# lama4 – Laminin, alpha 4 in Danio rerio

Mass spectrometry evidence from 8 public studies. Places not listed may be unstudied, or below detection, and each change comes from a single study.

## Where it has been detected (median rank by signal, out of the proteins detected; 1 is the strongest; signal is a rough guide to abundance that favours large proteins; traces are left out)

gastrointestinal tract: #140 of 1700 (1 study)
ventricle: #330 of 5000 (1 study)
atrium: #540 of 5300 (1 study)
eye: #830 of 2700 (1 study)
heart atrium: #520 of 830 (1 study)
heart: #670 of 1200 (1 study)
larva: #1600 of 6000 (1 study)
larval trunk: #2000 of 5700 (1 study)

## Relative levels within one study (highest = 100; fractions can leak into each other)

fractions of heart ventricle: decellularized extracellular matrix 100, half-decellularized extracellular matrix 62, whole 16

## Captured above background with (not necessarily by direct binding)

fully decellularized vs native whole ventricles — ventricles of adult zebrafish hearts — 4.7× (n=3)
half-decellularized vs native whole ventricles — ventricles of adult zebrafish hearts — 4× (n=3)